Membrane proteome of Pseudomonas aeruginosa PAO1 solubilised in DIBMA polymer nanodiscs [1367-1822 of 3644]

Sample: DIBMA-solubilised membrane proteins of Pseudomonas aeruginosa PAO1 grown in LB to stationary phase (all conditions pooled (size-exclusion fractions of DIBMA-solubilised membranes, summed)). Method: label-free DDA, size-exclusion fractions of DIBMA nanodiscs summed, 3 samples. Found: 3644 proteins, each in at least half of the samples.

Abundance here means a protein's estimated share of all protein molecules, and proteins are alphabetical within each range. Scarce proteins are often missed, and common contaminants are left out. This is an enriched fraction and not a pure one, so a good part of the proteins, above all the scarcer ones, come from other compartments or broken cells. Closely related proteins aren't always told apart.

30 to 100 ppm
* acpP2 (Acyl carrier protein 2)
* ahpF (Alkyl hydroperoxide reductase subunit F)
* algB (Alginate biosynthesis transcriptional regulatory protein AlgB)
* amgK (N-acetylmuramate/N-acetylglucosamine kinase)
* apaH (Bis(5'-nucleosyl)-tetraphosphatase, symmetrical)
* apt (Adenine phosphoribosyltransferase)
* arcD (Arginine/ornithine antiporter)
* argA (Amino-acid acetyltransferase)
* aroE (Shikimate dehydrogenase (NADP(+)))
* aroQ1 (3-dehydroquinate dehydratase 1)
* bamE (Outer membrane protein assembly factor BamE)
* ccmA (Cytochrome c biogenesis ATP-binding export protein CcmA)
* cheB2 (Protein-glutamate methylesterase/protein-glutamine glutaminase 2)
* cmk (Cytidylate kinase)
* coaE (Dephospho-CoA kinase)
* cobO (Corrinoid adenosyltransferase)
* cyaY (Iron-sulfur cluster assembly protein CyaY)
* cysA (Sulfate/thiosulfate import ATP-binding protein CysA)
* cysD (Sulfate adenylyltransferase subunit 2)
* cysNC (Bifunctional enzyme CysN/CysC)
* dapF (Diaminopimelate epimerase)
* dctD (C4-dicarboxylate transport transcriptional regulatory protein DctD)
* dctQ (C4-dicarboxylate TRAP transporter small permease protein DctQ)
* ddlA (D-alanine--D-alanine ligase A)
* eagT6 (Effector EagT6)
* era (GTPase Era)
* fdx (2Fe-2S ferredoxin)
* fliP (Flagellar biosynthetic protein FliP)
* ftsB (Cell division protein FtsB)
* ftsK (DNA translocase FtsK)
* gacA (Response regulator GacA)
* gloA (Lactoylglutathione lyase)
* gloB (Hydroxyacylglutathione hydrolase)
* greB (Transcription elongation factor GreB)
* grx (Glutaredoxin)
* hcnB (Hydrogen cyanide synthase subunit HcnB)
* hisC1 (Histidinol-phosphate aminotransferase 1)
* hisC2 (Histidinol-phosphate aminotransferase 2)
* hisF1 (Imidazole glycerol phosphate synthase subunit hisF1)
* hisH1 (Imidazole glycerol phosphate synthase subunit HisH 1)
* hisI (Phosphoribosyl-AMP cyclohydrolase)
* hldD (ADP-L-glycero-D-manno-heptose-6-epimerase)
* hscA (Chaperone protein HscA homolog)
* hscB (Co-chaperone protein HscB homolog)
* hslO (33 kDa chaperonin)
* ispH (4-hydroxy-3-methylbut-2-enyl diphosphate reductase)
* ivy (Inhibitor of vertebrate lysozyme)
* kdsD (Arabinose 5-phosphate isomerase KdsD)
* leuC (3-isopropylmalate dehydratase large subunit)
* lexA (LexA repressor)
* ligA (DNA ligase)
* lptA (1-acyl-sn-glycerol-3-phosphate acyltransferase)
* lpxB (Lipid-A-disaccharide synthase)
* minC (Probable septum site-determining protein MinC)
* mraZ (Transcriptional regulator MraZ)
* msrB (Peptide methionine sulfoxide reductase MsrB)
* mtgA (Biosynthetic peptidoglycan transglycosylase)
* mtnA (Methylthioribose-1-phosphate isomerase)
* mtnB (Methylthioribulose-1-phosphate dehydratase)
* mtnD (Acireductone dioxygenase)
* mupP (N-acetylmuramic acid 6-phosphate phosphatase)
* murU (N-acetylmuramate alpha-1-phosphate uridylyltransferase)
* nadA (Quinolinate synthase)
* nfxB (HTH-type transcriptional regulator NfxB)
* nmoA (Nitronate monooxygenase)
* nuoL (NADH-quinone oxidoreductase subunit L)
* orn (Oligoribonuclease)
* PA0018 (methionyl-tRNA formyltransferase)
* PA0061 (hypothetical protein)
* PA0074 (serine/threonine protein kinase PpkA)
* PA0167 (probable transcriptional regulator)
* PA0178 (probable two-component sensor)
* PA0236 (probable transcriptional regulator)
* PA0298 (Glutamylpolyamine synthetase)
* PA0307 (hypothetical protein)
* PA0309 (hypothetical protein)
* PA0337 (phosphoenolpyruvate-protein phosphotransferase PtsP)
* PA0345 (hypothetical protein)
* PA0359 (hypothetical protein)
* PA0373 (signal recognition particle receptor FtsY)
* PA0392 (Uncharacterized protein PA0392)
* PA0394 (Pyridoxal phosphate homeostasis protein)
* PA0429 (hypothetical protein)
* PA0436 (probable transcriptional regulator)
* PA0461 (conserved hypothetical protein)
* PA0467 (conserved hypothetical protein)
* PA0468 (hypothetical protein)
* PA0483 (probable acetyltransferase)
* PA0502 (probable biotin biosynthesis protein bioH)
* PA0507 (probable acyl-CoA dehydrogenase)
* PA0527 (transcriptional regulator Dnr)
* PA0581 (conserved hypothetical protein)
* PA0589 (conserved hypothetical protein)
* PA0591 (conserved hypothetical protein)
* PA0602 (probable binding protein component of ABC transporter)
* PA0658 (probable short-chain dehydrogenase)
* PA0735 (hypothetical protein)
* PA0741 (conserved hypothetical protein)
* PA0747 (probable aldehyde dehydrogenase)
* PA0753 (hypothetical protein)
* PA0770 (ribonuclease III)
* PA0804 (probable oxidoreductase)
* PA0853 (probable oxidoreductase)
* PA0861
* PA0876 (probable transcriptional regulator)
* PA0891 (hypothetical protein)
* PA0913
* PA0934 (GTP pyrophosphokinase)
* PA1005 (putative beta-barrel assembly-enhancing protease)
* PA1006 (Protein PA1006)
* PA1023 (probable short-chain dehydrogenase)
* PA1035 (hypothetical protein)
* PA1036 (hypothetical protein)
* PA1061 (conserved hypothetical protein)
* PA1066 (probable short-chain dehydrogenase)
* PA1075 (hypothetical protein)
* PA1096 (hypothetical protein)
* PA1126 (hypothetical protein)
* PA1173 (cytochrome c-type protein NapB precursor)
* PA1206 (hypothetical protein)
* PA1288 (probable outer membrane protein precursor)
* PA1305 (hypothetical protein)
* PA1308 (hypothetical protein)
* PA1309 (probable transcriptional regulator)
* PA1429 (probable cation-transporting P-type ATPase)
* PA1431 (regulatory protein RsaL)
* PA1462 (probable plasmid partitioning protein)
* PA1463 (hypothetical protein)
* PA1516 (hypothetical protein)
* PA1539 (hypothetical protein)
* PA1571 (hypothetical protein)
* PA1576 (probable 3-hydroxyisobutyrate dehydrogenase)
* PA1597 (hypothetical protein)
* PA1616 (conserved hypothetical protein)
* PA1646 (probable chemotaxis transducer)
* PA1652 (hypothetical protein)
* PA1658
* PA1752 (hypothetical protein)
* PA1769 (Putative phosphoenolpyruvate synthase regulatory protein)
* PA1798 (two-component sensor, ParS)
* PA1810
* PA1817 (hypothetical protein)
* PA1829 (hypothetical protein)
* PA1840 (hypothetical protein)
* PA1846 (cis/trans isomerase)
* PA1860 (hypothetical protein)
* PA1877 (probable secretion protein)
* PA1914 (conserved hypothetical protein)
* PA1940 (hypothetical protein)
* PA1949 (ribose operon repressor RbsR)
* PA2002 (conserved hypothetical protein)
* PA2044 (hypothetical protein)
* PA2237
* PA2238
* PA2239
* PA2252 (probable AGCS sodium/alanine/glycine symporter)
* PA2301 (hypothetical protein)
* PA2304
* PA2318 (hypothetical protein)
* PA2404
* PA2405
* PA2406
* PA2410
* PA2430 (conserved hypothetical protein)
* PA2443 (L-serine dehydratase)
* PA2448 (putative hydrolase)
* PA2536 (probable phosphatidate cytidylyltransferase)
* PA2555 (probable AMP-binding enzyme)
* PA2559 (hypothetical protein)
* PA2577 (probable transcriptional regulator)
* PA2581 (hypothetical protein)
* PA2679 (hypothetical protein)
* PA2699 (hypothetical protein)
* PA2719 (hypothetical protein)
* PA2732 (hypothetical protein)
* PA2734 (hypothetical protein)
* PA2798 (probable two-component response regulator)
* PA2821 (probable glutathione S-transferase)
* PA2824 (surface attachment and growth sensor hybrid, SagS)
* PA2840 (probable ATP-dependent RNA helicase)
* PA2841 (probable enoyl-CoA hydratase/isomerase)
* PA2849
* PA2871 (hypothetical protein)
* PA2937 (hypothetical protein)
* PA2949 (esterase)
* PA3003 (hypothetical protein)
* PA3006 (transcriptional regulator PsrA)
* PA3026 (conserved hypothetical protein)
* PA3041 (hypothetical protein)
* PA3049 (ribosome modulation factor)
* PA3075 (hypothetical protein)
* PA3079 (hypothetical protein)
* PA3128 (probable short-chain dehydrogenase)
* PA3146 (probable NAD-dependent epimerase/dehydratase WbpK)
* PA3221 (CsaA protein)
* PA3224 (hypothetical protein)
* PA3235 (conserved hypothetical protein)
* PA3256 (probable oxidoreductase)
* PA3273 (hypothetical protein)
* PA3274 (hypothetical protein)
* PA3300 (long-chain-fatty-acid--CoA ligase)
* PA3301 (hypothetical protein)
* PA3317 (hypothetical protein)
* PA3327 (probable non-ribosomal peptide synthetase)
* PA3340 (hypothetical protein)
* PA3351
* PA3353
* PA3402 (hypothetical protein)
* PA3413 (conserved hypothetical protein)
* PA3416 (probable pyruvate dehydrogenase E1 component, beta chain)
* PA3453 (UPF0502 protein PA3453)
* PA3461 (conserved hypothetical protein)
* PA3468 (conserved hypothetical protein)
* PA3539 (UPF0246 protein PA3539)
* PA3566 (conserved hypothetical protein)
* PA3618 (conserved hypothetical protein)
* PA3631 (conserved hypothetical protein)
* PA3648 (outer membrane protein Opr86)
* PA3659 (probable aminotransferase)
* PA3660 (probable sodium/hydrogen antiporter)
* PA3670 (hypothetical protein)
* PA3677
* PA3696 (conserved hypothetical protein)
* PA3704 (probable chemotaxis sensor/effector fusion protein)
* PA3707 (hypothetical protein)
* PA3713 (spermidine dehydrogenase, SpdH)
* PA3726 (conserved hypothetical protein)
* PA3732 (Uncharacterized protein)
* PA3737 (thiol:disulfide interchange protein DsbC)
* PA3762 (hypothetical protein)
* PA3795 (probable oxidoreductase)
* PA3797 (conserved hypothetical protein)
* PA3815
* PA3833 (hypothetical protein)
* PA3852 (hypothetical protein)
* PA3855 (hypothetical protein)
* PA3859 (carboxylesterase)
* PA3875 (respiratory nitrate reductase alpha chain)
* PA3878 (two-component sensor NarX)
* PA3879 (two-component response regulator NarL)
* PA3881 (hypothetical protein)
* PA3883 (probable short-chain dehydrogenase)
* PA3908 (immunity protein, TsiT)
* PA3917 (molybdopterin converting factor, small subunit)
* PA3920
* PA3924 (probable medium-chain acyl-CoA ligase)
* PA3930 (cyanide insensitive terminal oxidase)
* PA3931 (putative methionine-binding protein)
* PA3965 (probable transcriptional regulator)
* PA3967 (hypothetical protein)
* PA3970 (AMP nucleosidase)
* PA3992
* PA4001 (soluble lytic transglycosylase B)
* PA4020 (UDP-N-acetylmuramate:L-alanyl-gamma-D-glutamyl-meso-diaminopimelate ligase)
* PA4046 (hypothetical protein)
* PA4056 (riboflavin-specific deaminase/reductase)
* PA4068 (probable epimerase)
* PA4078 (probable nonribosomal peptide synthetase)
* PA4079 (NAD(P)H-dependent carbonyl reductase)
* PA4112 (probable sensor/response regulator hybrid)
* PA4115 (conserved hypothetical protein)
* PA4135 (probable transcriptional regulator)
* PA4180 (probable acetolactate synthase large subunit)
* PA4190 (probable FAD-dependent monooxygenase)
* PA4312 (conserved hypothetical protein)
* PA4348 (conserved hypothetical protein)
* PA4356 (xenobiotic reductase)
* PA4367
* PA4374 (Resistance-Nodulation-Cell Division (RND) multidrug efflux membrane fusion protein MexV)
* PA4384 (hypothetical protein)
* PA4398 (two-component sensor)
* PA4428 (stringent starvation protein A)
* PA4438 (conserved hypothetical protein)
* PA4445 (GTP cyclohydrolase 1 type 2 homolog)
* PA4458 (conserved hypothetical protein)
* PA4475 (conserved hypothetical protein)
* PA4476 (hypothetical protein)
* PA4492
* PA4498 (metallo-dipeptidase aeruginosa, MdpA)
* PA4502 (probable binding protein component of ABC transporter)
* PA4512 (lipopolysaccharide biosynthetic protein LpxO1)
* PA4521
* PA4561 (riboflavin kinase/FAD synthase)
* PA4608 (Cyclic diguanosine monophosphate-binding protein PA4608)
* PA4615
* PA4628 (lysine-specific permease)
* PA4657 (hypothetical protein)
* PA4685 (hypothetical protein)
* PA4686 (hypothetical protein)
* PA4715 (probable aminotransferase)
* PA4722 (probable aminotransferase)
* PA4736 (hypothetical protein)
* PA4737 (hypothetical protein)
* PA4770 (L-lactate permease)
* PA4788 (hypothetical protein)
* PA4811 (nitrate-inducible formate dehydrogenase, beta subunit)
* PA4879 (conserved hypothetical protein)
* PA4913 (Amino acid binding protein)
* PA4943 (probable GTP-binding protein)
* PA4947 (N-acetylmuramoyl-L-alanine amidase)
* PA4960 (probable phosphoserine phosphatase)
* PA4966 (hypothetical protein)
* PA4972 (hypothetical protein)
* PA4974 (probable outer membrane protein precursor)
* PA4988 (3-deoxy-D-manno-octulosonic-acid (KDO) transferase)
* PA4991 (Probable FAD-dependent oxidoreductase PA4991)
* PA5002 (de-N-acetylase involved in persistence, DnpA)
* PA5006 (putative kinase)
* PA5007
* PA5010 (UDP-glucose:(heptosyl) LPS alpha 1,3-glucosyltransferase WaaG)
* PA5019 (conserved hypothetical protein)
* PA5047 (hypothetical protein)
* PA5055 (hypothetical protein)
* PA5056 (poly(3-hydroxyalkanoic acid) synthase 1)
* PA5074 (probable ATP-binding component of ABC transporter)
* PA5094 (probable ATP-binding component of ABC transporter)
* PA5107 (outer membrane lipoprotein Blc)
* PA5109 (hypothetical protein)
* PA5115 (conserved hypothetical protein)
* PA5135 (conserved hypothetical protein)
* PA5136 (hypothetical protein)
* PA5138 (hypothetical protein)
* PA5139 (hypothetical protein)
* PA5208 (conserved hypothetical protein)
* PA5209 (hypothetical protein)
* PA5223 (ubiH protein)
* PA5225 (UPF0149 protein PA5225)
* PA5271 (hypothetical protein)
* PA5279 (conserved hypothetical protein)
* PA5291
* PA5306 (conserved hypothetical protein)
* PA5309 (FAD-dependent oxidoreductase)
* PA5335 (conserved hypothetical protein)
* PA5343 (hypothetical protein)
* PA5347 (hypothetical protein)
* PA5371 (conserved hypothetical protein)
* PA5422 (hypothetical protein)
* PA5438 (probable transcriptional regulator)
* PA5474 (probable metalloprotease)
* PA5481 (Uncharacterized protein PA5481)
* PA5484
* PA5504 (D-methionine ABC transporter membrane protein)
* PA5506 (hypothetical protein)
* PA5525 (probable transcriptional regulator)
* parE (DNA topoisomerase 4 subunit B)
* phnC1 (Phosphonates import ATP-binding protein PhnC 1)
* phoQ (Two-component sensor PhoQ)
* pilR (Response regulator protein PilR)
* piuC (PKHD-type hydroxylase PiuC)
* plsB (Glycerol-3-phosphate acyltransferase)
* polA (DNA polymerase I)
* potA2 (Spermidine/putrescine import ATP-binding protein PotA 2)
* ppc (Phosphoenolpyruvate carboxylase)
* pqsE (2-aminobenzoylacetyl-CoA thioesterase)
* prfA (Peptide chain release factor 1)
* prfC (Peptide chain release factor 3)
* pstS (Phosphate-binding protein PstS)
* ptxS (HTH-type transcriptional regulator PtxS)
* pxpA2 (5-oxoprolinase subunit A 2)
* pyrC (Dihydroorotase)
* quiP (Acyl-homoserine lactone acylase QuiP)
* ribA (GTP cyclohydrolase-2)
* rimK (Probable alpha-L-glutamate ligase)
* rimM (Ribosome maturation factor RimM)
* rlmE (Ribosomal RNA large subunit methyltransferase E)
* rluD (Ribosomal large subunit pseudouridine synthase D)
* rnhA (Ribonuclease HI)
* rnpA (Ribonuclease P protein component)
* rnt (Ribonuclease T)
* rpoS (RNA polymerase sigma factor RpoS)
* rsmI (Ribosomal RNA small subunit methyltransferase I)
* ruvA (Holliday junction branch migration complex subunit RuvA)
* sdhE (FAD assembly factor SdhE)
* speD (S-adenosylmethionine decarboxylase proenzyme)
* sstT (Serine/threonine transporter SstT)
* tgt (Queuine tRNA-ribosyltransferase)
* thiO (Glycine oxidase)
* thyA (Thymidylate synthase)
* tmk (Thymidylate kinase)
* tpbB (Diguanylate cyclase TpbB)
* trpB (Tryptophan synthase beta chain)
* trpE (Anthranilate synthase component 1)
* tsi7 (Immune protein Tsi7)
* tusA (Sulfur carrier protein TusA)
* tusD (Sulfurtransferase TusD homolog)
* ung (Uracil-DNA glycosylase)
* uvrB (UvrABC system protein B)
* xcpP (Type II secretion system protein N)
* xcpQ (Secretin XcpQ)
* xcpR (Type II secretion system protein E)

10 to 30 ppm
* anr (Transcriptional activator protein anr)
* ccmF (Cytochrome c-type biogenesis protein CcmF)
* cysG (Siroheme synthase)
* dapE (Succinyl-diaminopimelate desuccinylase)
* dsbG (Thiol:disulfide interchange protein DsbG)
* dtd (D-aminoacyl-tRNA deacylase)
* fimW (Cyclic-di-GMP receptor FimW)
* ftsI (Peptidoglycan D,D-transpeptidase FtsI)
* gmd (GDP-mannose 4,6-dehydratase)
* hmp (Flavohemoprotein)
* lap (Aminopeptidase)
* nuoM (NADH-quinone oxidoreductase subunit M)
* PA0148 (Adenine deaminase)
* PA0305 (acylhomoserine lactone acylase B)
* PA0352 (probable transporter)
* PA0354 (conserved hypothetical protein)
* PA0406
* PA0419 (conserved hypothetical protein)
* PA0420 (adenosylmethionine-8-amino-7-oxononanoate aminotransferase)
* PA0437 (cytosine deaminase)
* PA0715 (hypothetical protein)
* PA0834 (conserved hypothetical protein)
* PA0906 (lysis phenotype repressor, AlpR)
* PA0926 (hypothetical protein)
* PA1062 (hypothetical protein)
* PA1065 (conserved hypothetical protein)
* PA1207 (glutathione-regulated potassium-efflux system protein KefB)
* PA1234 (hypothetical protein)
* PA1549
* PA1578 (hypothetical protein)
* PA2021 (hypothetical protein)
* PA2110 (hypothetical protein)
* PA2111 (hypothetical protein)
* PA2240
* PA2529 (hypothetical protein)
* PA2572 (probable two-component response regulator)
* PA3002 (transcription-repair coupling protein Mfd)
* PA3019 (probable ATP-binding component of ABC transporter)
* PA3081 (conserved hypothetical protein)
* PA3124 (probable transcriptional regulator)
* PA3131 (probable aldolase)
* PA3196 (hypothetical protein)
* PA3242 (temperature-regulated acyltransferase HtrB1)
* PA3312 (probable 3-hydroxyisobutyrate dehydrogenase)
* PA3450 (1-Cys peroxiredoxin LsfA)
* PA3567 (probable oxidoreductase)
* PA3580 (conserved hypothetical protein)
* PA3623 (Lipoprotein NlpD/LppB homolog)
* PA3695 (hypothetical protein)
* PA3978 (hypothetical protein)
* PA4229 (pyochelin biosynthetic protein PchC)
* PA4477 (cytoplasmic axial filament protein)
* PA4849 (hypothetical protein)
* PA4918 (nicotinamidase, PcnA)
* PA5012 (heptosyltransferase II)
* PA5137 (hypothetical protein)
* PA5320 (Phosphopantothenoylcysteine synthase/(R)-4-phospho-N-pantothenoylcysteine decarboxylase)
* PA5449 (glycosyltransferase WbpX)
* PA5459 (putative methyltransferase)
* ppx (Exopolyphosphatase)
* queF (NADPH-dependent 7-cyano-7-deazaguanine reductase)
* slyX (Protein SlyX homolog)
* tagJ (Type VI secretion system accessory component TagJ)
* tsaC (Threonylcarbamoyl-AMP synthase)
* tssK1 (Type VI secretion system baseplate component TssK1)
* ubiX (Flavin prenyltransferase UbiX)